Calcium channel, voltage-dependent, alpha 2/delta subunit 1a (cacna2d1a) in Danio rerio

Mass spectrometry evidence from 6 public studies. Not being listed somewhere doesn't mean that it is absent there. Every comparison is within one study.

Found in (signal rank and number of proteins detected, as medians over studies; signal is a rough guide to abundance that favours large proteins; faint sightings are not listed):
- larval trunk  rank 1400 of 5700 (1 study)
- atrium  rank 1600 of 5300 (1 study)
- larva  rank 890 of 1300 (1 study)
- ventricle  rank 1800 of 5000 (1 study)
- embryo  rank 3200 of 7700 (1 study)

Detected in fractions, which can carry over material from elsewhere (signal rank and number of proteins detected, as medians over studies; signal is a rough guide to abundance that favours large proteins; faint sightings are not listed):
- skeletal muscle, mitochondria  rank 87 of 1100 (1 study)

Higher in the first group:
- day 28 (late stationary phase) vs day 4 (early exponential phase) — zebrafish PAC2 embryonic cell line cultured cells — 2.3-fold (n=3)
- day 18 (early stationary phase) vs day 7 (mid-exponential phase) — zebrafish PAC2 embryonic cell line cultured cells — 1.7-fold (n=3)